**BT_1950 Fe3+ ABC transporter, ATP-binding protein in Bacteroides thetaiotaomicron**

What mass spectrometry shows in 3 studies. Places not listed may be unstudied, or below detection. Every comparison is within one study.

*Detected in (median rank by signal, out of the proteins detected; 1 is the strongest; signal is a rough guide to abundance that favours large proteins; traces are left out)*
- cultured cells (Bacteroides thetaiotaomicron with Agathobacter rectalis) — rank 1300 of 2000 (1 study)
- cultured cells — rank 1300 of 2000 (1 study)

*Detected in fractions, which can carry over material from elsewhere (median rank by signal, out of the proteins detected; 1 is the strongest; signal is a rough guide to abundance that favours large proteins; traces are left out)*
- cultured cells, membranes — rank 820 of 3200 (1 study)

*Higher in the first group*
- whole cells of Bacteroides thetaiotaomicron VPI-5482; rokA deletion in ppGpp0 background vs ppGpp0 alone: 1.5-fold (n=6)